Title: S100A4, Protein S100-A4, Homo sapiens (entries 1 to 234 of 936)

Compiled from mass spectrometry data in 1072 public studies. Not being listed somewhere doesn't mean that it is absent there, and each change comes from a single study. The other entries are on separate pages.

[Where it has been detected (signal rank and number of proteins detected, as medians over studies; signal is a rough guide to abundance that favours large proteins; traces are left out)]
• amnion — no. 7 of 2100 (1 study)
• leukemic stem/progenitor cells — no. 28 of 7800 (1 study)
• microglia — no. 27 of 7200 (1 study)
• HEL cells — no. 25 of 5500 (1 study)
• mobilized peripheral blood CD34+ cells — no. 40 of 8300 (1 study)
• anterior lens capsule — no. 33 of 5500 (1 study)
• HPAC cells — no. 22 of 2400 (3 studies, 20 to 55)
• SW1990 cells — no. 38 of 7000 (1 study)
• AsPC-1 cells — no. 30 of 4000 (3 studies, 21 to 57)
• infected red blood cells (Plasmodium falciparum with Homo sapiens) — no. 21 of 1900 (1 study)
• CD4+ CAR-T cells — no. 35 of 5100 (1 study)
• tear fluid — no. 28 of 2100 (8 studies, middle half 20 to 44)
• gingival fibroblasts (Homo sapiens with Human alphaherpesvirus 1) — no. 48 of 5200 (1 study)
• pelvis bone marrow — no. 50 of 5500 (1 study)
• skin mast cells — no. 37 of 2900 (1 study)
• vertebra bone marrow — no. 53 of 5400 (1 study)
• adipose tissue mast cells — no. 40 of 3000 (1 study)
• SET-2 cells — no. 58 of 5900 (1 study)
• synovial membrane — no. 68 of 7000 (1 study)
• A549-ACE2 cells (Homo sapiens with Severe acute respiratory syndrome-related coronavirus) — no. 62 of 5700 (1 study)
• KURAMOCHI cells — no. 60 of 5100 (1 study)
• ocular surface — no. 34 of 1600 (1 study)
• skin-derived mast cells — no. 55 of 4100 (1 study)
• infrarenal aorta — no. 42 of 2300 (1 study)
• Hs 766T cells — no. 44 of 2400 (2 studies, 36 to 51)
• pelvis — no. 67 of 5400 (1 study)
• dermal fibroblasts — no. 67 of 5300 (10 studies, middle half 26 to 130)
• regulatory T cells — no. 51 of 3100 (1 study)
• vertebra — no. 72 of 5700 (1 study)
• SU-DIPGXIII cells — no. 49 of 2600 (1 study)
• THP-1 cells (Homo sapiens with Mycobacterium marinum) — no. 55 of 3100 (1 study)
• reticulocytes — no. 34 of 1200 (1 study)
• lung alveoli — no. 41 of 1700 (1 study)
• PSN1 cells — no. 100 of 8900 (1 study)
• melanoma — no. 91 of 7300 (3 studies, 58 to 420)
• mature monocyte-derived dendritic cells (Homo sapiens with human herpesvirus 1) — no. 66 of 3800 (1 study)
• thrombus — no. 52 of 2300 (1 study)
• monocyte-derived mature dendritic cells (Homo sapiens with Human alphaherpesvirus 1) — no. 69 of 3900 (1 study)
• monocyte-derived dendritic cells — no. 52 of 2100 (1 study)
• mature monocyte-derived dendritic cells — no. 70 of 3800 (1 study)
• transplanted colon organoids — no. 78 of 4700 (1 study)
• skull bone marrow — no. 76 of 4300 (1 study)
• monocyte-derived mature dendritic cells — no. 72 of 3900 (1 study)
• LM3 cells — no. 84 of 5300 (1 study)
• aortic valve — no. 73 of 3800 (1 study)
• LOUCY cells — no. 72 of 3600 (1 study)
• circulating osteoprogenitor cells — no. 65 of 2900 (1 study)
• CD8+ CAR-T cells — no. 100 of 6400 (1 study)
• OCI cells — no. 68 of 2900 (1 study)
• monocyte-derived mature dendritic cells (Homo sapiens with Human alphaherpesvirus 2) — no. 80 of 3900 (1 study)
• femoral artery — no. 79 of 3600 (1 study)
• mature monocyte-derived dendritic cells (Homo sapiens with human herpesvirus 2) — no. 81 of 3800 (1 study)
• articular chondrocytes — no. 83 of 4000 (2 studies, 34 to 130)
• PANC-1 and stellate cell co-culture — no. 62 of 2200 (1 study)
• MD55A3 cells — no. 120 of 7700 (1 study)
• UT-7 cells — no. 100 of 5900 (1 study)
• red blood cells — no. 32 of 550 (7 studies, 24 to 310)
• pancreatic cancer cells — no. 110 of 6300 (3 studies, 76 to 1400)
• thoracic aorta — no. 120 of 6800 (1 study)
• SKM-1 cells — no. 110 of 6000 (1 study)
• cultured adipocytes — no. 120 of 6000 (1 study)
• mature scar — no. 56 of 1400 (1 study)
• colon organoids — no. 110 of 4800 (2 studies, 71 to 150)
• ME-1 cells — no. 120 of 5800 (1 study)
• memory T cells — no. 120 of 5500 (1 study)
• head and neck squamous cell carcinoma tumor — no. 160 of 9200 (1 study)
• synovial fibroblasts — no. 79 of 2200 (3 studies, 32 to 130)
• peripheral blood leukemia cells — no. 130 of 5600 (3 studies, 110 to 160)
• blood — no. 78 of 2000 (2 studies, 65 to 92)
• menstrual blood-derived mesenchymal stem cells — no. 63 of 1300 (1 study)
• bone marrow reticulocytes — no. 75 of 1700 (1 study)
• monocytes — no. 97 of 2900 (4 studies, 21 to 380)
• SKOV3-IP1 cells — no. 140 of 6300 (1 study)
• CD3+ T cells — no. 100 of 3100 (1 study)
• HCCLM3 cells — no. 140 of 5800 (1 study)
• activated CD4+ T cells — no. 110 of 3400 (1 study)
• CD34+ hematopoietic stem/progenitor cells — no. 160 of 7000 (1 study)
• prostate cancer organoids — no. 160 of 7100 (1 study)
• pancreatic ductal adenocarcinoma xenograft (Homo sapiens with Mus musculus) — no. 100 of 2800 (1 study)
• skin fibroblasts — no. 120 of 4100 (9 studies, middle half 88 to 140)
• intermediate monocytes — no. 120 of 4100 (1 study)
• bone marrow leukemic blasts — no. 90 of 2200 (1 study)
• MKN cells — no. 93 of 2200 (1 study)
• mesangial cells — no. 160 of 6800 (1 study)
• MKN45 cells — no. 98 of 2400 (1 study)
• endometrium — no. 120 of 4000 (1 study)
• neutrophils — no. 110 of 2900 (5 studies, 44 to 450)
• induced regulatory T cells — no. 120 of 3500 (1 study)
• TT cells — no. 180 of 8100 (1 study)
• gastric cancer cell lines — no. 180 of 7500 (1 study)
• CD4+ T cells — no. 110 of 2700 (5 studies, 45 to 1600)
• EGI-1 cells — no. 160 of 5800 (1 study)
• subcutaneous adipose tissue — no. 120 of 3100 (4 studies, 81 to 180)
• patient-derived glioblastoma cells — no. 140 of 4100 (1 study)
• tear fluid and conjunctival cells — no. 71 of 1100 (1 study)
• HSMM-C3 cells — no. 140 of 4100 (1 study)
• white blood cells — no. 99 of 2100 (2 studies, 72 to 130)
• monocyte-derived macrophages — no. 140 of 3900 (10 studies, middle half 100 to 220)
• conventional CD4+ T cells — no. 120 of 3000 (1 study)
• blood neutrophils — no. 130 of 3500 (10 studies, middle half 96 to 190)
• CD4+CCR6+ T cells — no. 160 of 5000 (1 study)
• foreskin fibroblasts — no. 120 of 3000 (3 studies, 29 to 690)
• T cells — no. 140 of 3900 (6 studies, 28 to 1100)
• bone marrow — no. 140 of 3800 (2 studies, 76 to 210)
• A549 cells (Homo sapiens with Influenza A virus) — no. 190 of 7100 (4 studies, 40 to 480)
• meninges — no. 130 of 3100 (1 study)
• CD8+ T cell clones — no. 120 of 2800 (1 study)
• THP-1 macrophages — no. 150 of 4000 (10 studies, middle half 40 to 220)
• Capan-2 cells — no. 110 of 2300 (2 studies, 22 to 210)
• BJ-5ta cells — no. 200 of 6400 (1 study)
• IGROV1 cells — no. 180 of 5200 (1 study)
• HFF-1 cells — no. 170 of 4700 (4 studies, 25 to 260)
• skull — no. 160 of 4200 (2 studies, 100 to 220)
• iPSC-derived macrophages — no. 170 of 4500 (4 studies, 120 to 370)
• anus — no. 130 of 2600 (1 study)
• CD8+ T cells — no. 120 of 2100 (5 studies, 18 to 770)
• HEL92.1.7 cells — no. 200 of 5800 (1 study)
• muscle-tendon tissue — no. 140 of 3000 (1 study)
• RS4;11 cells — no. 200 of 5800 (1 study)
• peripheral blood AML blasts — no. 200 of 5500 (1 study)
• SUIT-2 cells — no. 130 of 2300 (2 studies, 74 to 180)
• lens capsule — no. 70 of 680 (2 studies, 41 to 98)
• SEM cells — no. 240 of 8100 (1 study)
• BJ fibroblasts — no. 140 of 2500 (1 study)
• gastric tumor tissue immune cells — no. 110 of 1600 (1 study)
• THP-1 cells — no. 190 of 4600 (18 studies, middle half 75 to 350)
• SK-OV-3 cells — no. 160 of 3400 (6 studies, 18 to 310)
• neuroblastoma cells — no. 79 of 800 (1 study)
• meibomian gland carcinoma cells — no. 170 of 3800 (1 study)
• RPMI-8226 cells — no. 200 of 4900 (3 studies, 48 to 520)
• nasal secretions — no. 110 of 1400 (1 study)
• HFF-1 cells (Homo sapiens with Monkeypox virus) — no. 160 of 3000 (1 study)
• lung adenocarcinoma cells — no. 250 of 7100 (2 studies, 100 to 390)
• peripheral blood leukocytes — no. 190 of 4100 (1 study)
• KG-1 cells — no. 230 of 6000 (1 study)
• MV4-11 cells — no. 240 of 6300 (6 studies, 96 to 360)
• dermis — no. 150 of 2300 (3 studies, 85 to 200)
• leukocytes — no. 91 of 880 (1 study)
• lens — no. 91 of 880 (2 studies, 49 to 130)
• A549 cells (Homo sapiens with Severe acute respiratory syndrome coronavirus 2) — no. 200 of 4100 (4 studies, 110 to 550)
• hematopoietic stem cells — no. 180 of 3500 (1 study)
• MFM223 and MDA-MB-231 cells — no. 260 of 6900 (1 study)
• thyroid gland — no. 200 of 4000 (3 studies, 160 to 1600)
• Panc-1 cells — no. 230 of 5300 (7 studies, 39 to 1100)
• limbal epithelial stem cells — no. 210 of 4100 (1 study)
• HT-29 cells — no. 270 of 7100 (6 studies, 28 to 910)
• bile duct — no. 170 of 2800 (2 studies, 150 to 190)
• fibroblastic foci — no. 150 of 2000 (2 studies, 78 to 210)
• SW480 cells — no. 260 of 6500 (9 studies, middle half 89 to 300)
• KKU-100 cells — no. 37 of 130 (1 study)
• dermal interstitial fluid — no. 120 of 1300 (1 study)
• Hs68 cells — no. 110 of 1200 (1 study)
• carotid artery — no. 120 of 1200 (2 studies, 57 to 180)
• PLB-985 cells — no. 260 of 5900 (1 study)
• HFF-1 cells (Homo sapiens with Human betaherpesvirus 5) — no. 240 of 5100 (1 study)
• PL-21 cells — no. 260 of 5700 (1 study)
• platelets — no. 190 of 3100 (7 studies, 120 to 400)
• pancreatic stroma — no. 150 of 2000 (1 study)
• gastric tumor stroma — no. 140 of 1500 (1 study)
• lymphoma cell lines — no. 350 of 9100 (1 study)
• olfactory mucosa — no. 210 of 3300 (1 study)
• MO3.13 cells — no. 160 of 1800 (2 studies, 97 to 220)
• LS1034 cells — no. 330 of 7900 (1 study)
• pancreatic tumor — no. 270 of 5100 (4 studies, 78 to 430)
• carotid atherosclerotic plaque — no. 210 of 3000 (2 studies, 28 to 390)
• brown adipocytes — no. 210 of 3100 (1 study)
• pericytes (Homo sapiens with Severe acute respiratory syndrome coronavirus 2) — no. 300 of 6500 (1 study)
• peripheral blood mononuclear cells — no. 300 of 6100 (4 studies, 12 to 450)
• U-937 cells — no. 270 of 4900 (7 studies, 62 to 1300)
• olfactory neuroepithelial cells — no. 210 of 2900 (1 study)
• mural thrombus — no. 160 of 1700 (1 study)
• SW620 cells — no. 280 of 5000 (6 studies, 38 to 960)
• H4 neuroglioma cells — no. 240 of 3500 (1 study)
• MDA-MB-231 cells — no. 270 of 4300 (34 studies, middle half 100 to 1200)
• lung — no. 230 of 3100 (11 studies, middle half 59 to 360)
• Mono-Mac-6 cells — no. 320 of 6000 (1 study)
• A549 cells — no. 320 of 6200 (30 studies, middle half 150 to 520)
• pancreatic stellate cells — no. 130 of 1000 (1 study)
• colon submucosa/wall — no. 230 of 3000 (1 study)
• THP-1 cells (Homo sapiens with Semliki Forest virus) — no. 300 of 4900 (1 study)
• OVSAHO cells — no. 300 of 5000 (1 study)
• HCA2 fibroblasts — no. 190 of 2000 (1 study)
• tumor interstitial fluid — no. 160 of 1400 (2 studies, 130 to 190)
• outer annulus fibrosus — no. 170 of 1500 (1 study)
• MIA PaCa-2 cells — no. 320 of 5100 (13 studies, middle half 110 to 480)
• liver metastasis — no. 370 of 7000 (1 study)
• visceral adipose tissue — no. 210 of 2300 (3 studies, 140 to 220)
• adipose-derived stem cells — no. 250 of 3100 (1 study)
• giant cell tumor of bone cells — no. 380 of 7000 (1 study)
• OCI-AML5 cells — no. 350 of 5900 (1 study)
• rectal cancer — no. 290 of 4000 (1 study)
• MDA-MB-415 cells — no. 300 of 4000 (1 study)
• alveoli — no. 170 of 1400 (1 study)
• bone marrow mesenchymal stem cells — no. 200 of 1700 (1 study)
• colon — no. 320 of 4300 (8 studies, middle half 210 to 560)
• tonsil — no. 290 of 3600 (2 studies, 270 to 310)
• urinary bladder — no. 330 of 4600 (1 study)
• sonicate fluid — no. 210 of 1900 (2 studies, 160 to 260)
• umbilical cord blood — no. 230 of 2200 (1 study)
• blood platelets — no. 250 of 2600 (4 studies, 120 to 1100)
• cardiac microtissue — no. 290 of 3300 (1 study)
• U1 cells (Homo sapiens with Human immunodeficiency virus 1) — no. 410 of 6400 (1 study)
• inner annulus fibrosus — no. 160 of 970 (1 study)
• nasal epithelium ALI culture — no. 340 of 4300 (1 study)
• nasal epithelium ALI culture (Homo sapiens with Severe acute respiratory syndrome coronavirus 2) — no. 340 of 4300 (1 study)
• ovarian tumor — no. 450 of 7300 (3 studies, 140 to 760)
• SeAx cells — no. 310 of 3500 (1 study)
• triple-negative breast cancer cells — no. 260 of 2300 (1 study)
• myoblasts (Homo sapiens with Zika virus) — no. 310 of 3300 (1 study)
• myotubes — no. 270 of 2500 (3 studies, 100 to 840)
• diffuse intrinsic pontine glioma cells — no. 330 of 3800 (1 study)
• gingival crevicular fluid — no. 160 of 880 (1 study)
• epithelium overlying fibroblastic foci — no. 270 of 2500 (1 study)
• MOLM-13 cells — no. 470 of 7600 (2 studies, 270 to 680)
• OCI-AML2 cells — no. 400 of 5200 (2 studies, 260 to 540)
• A549-ACE2 cells (Homo sapiens with Severe acute respiratory syndrome coronavirus 2) — no. 420 of 5700 (3 studies, 63 to 700)
• pericytes (Homo sapiens with Human immunodeficiency virus 1 with Severe acute respiratory syndrome coronavirus 2) — no. 450 of 6500 (1 study)
• iPSC-derived microglia — no. 390 of 4800 (4 studies, 120 to 580)
• stratum corneum — no. 330 of 3500 (1 study)
• MOLT-16 cells — no. 320 of 3400 (1 study)
• naive T cells — no. 420 of 5400 (1 study)
• ALL-SIL cells — no. 330 of 3300 (1 study)
• CD34+ bone marrow cells — no. 370 of 4100 (1 study)
• pluripotent stem cells — no. 430 of 5600 (1 study)
• skin organoid epidermis — no. 490 of 7100 (1 study)
• HCC1937 cells — no. 380 of 4100 (1 study)
• oral squamous cell carcinoma — no. 400 of 4600 (1 study)
• uterine fluid — no. 310 of 2400 (1 study)
• drain fluid — no. 240 of 1500 (1 study)
• low-grade serous ovarian carcinoma cell lines — no. 470 of 5500 (1 study)
• bronchoalveolar lavage fluid — no. 280 of 1800 (5 studies, 230 to 620)
• monocytes (Homo sapiens with Zika virus) — no. 340 of 2800 (1 study)
• nasal mucosa — no. 320 of 2400 (2 studies, 210 to 420)
• ML-2 cells — no. 490 of 5800 (1 study)